## ATP synthase subunit 5, mitochondrial (atp5), Schizosaccharomyces pombe [O74479]

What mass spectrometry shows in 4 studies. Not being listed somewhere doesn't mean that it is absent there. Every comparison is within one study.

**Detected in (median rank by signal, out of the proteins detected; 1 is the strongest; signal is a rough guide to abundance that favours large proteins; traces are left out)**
- cultured cells: #750 of 2400 (3 studies, 570 to 1100)

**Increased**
- phosphate-free medium for 12 h vs before starvation — Schizosaccharomyces pombe whole-cell lysates — 2.1×
- phosphate-free medium for 24 h vs before starvation — Schizosaccharomyces pombe whole-cell lysates — 2.6×

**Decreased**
- thiamine (6 h, slp1 repression) vs 0 h — fission yeast p41-nmt1:slp1 cells grown in EMM — 1.7× (n=4)